== Equus caballus Inter-alpha-trypsin inhibitor heavy chain H3 (ITIH3) [F7AE68] ==

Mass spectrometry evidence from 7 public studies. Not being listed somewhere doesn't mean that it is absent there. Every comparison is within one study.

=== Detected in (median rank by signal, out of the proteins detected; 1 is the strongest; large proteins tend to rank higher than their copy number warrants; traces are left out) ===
synovial fluid	#80 of 670 (1 study)
deep digital flexor tendon	#440 of 3900 (1 study)
superficial digital flexor tendon	#530 of 4600 (1 study)
common digital extensor tendon	#780 of 3800 (1 study)
left atrium	#1200 of 3100 (3 studies, 970 to 1800)
right atrium	#1400 of 3900 (2 studies, 1200 to 1700)
right ventricle	#2000 of 4600 (1 study)
left ventricle	#1900 of 3600 (2 studies, 1500 to 2300)

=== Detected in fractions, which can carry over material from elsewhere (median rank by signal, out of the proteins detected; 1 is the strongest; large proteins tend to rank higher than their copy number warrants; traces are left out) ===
blood plasma, depleted of abundant proteins	#54 of 930 (1 study)
endometrial mesenchymal stem cells, culture medium	#48 of 230 (1 study)

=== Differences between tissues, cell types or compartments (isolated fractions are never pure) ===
deep digital flexor tendon vs common digital extensor tendon [Equus caballus]: 1.8x higher (n=19)
superficial digital flexor tendon vs common digital extensor tendon [Equus caballus]: 1.6x higher (n=19)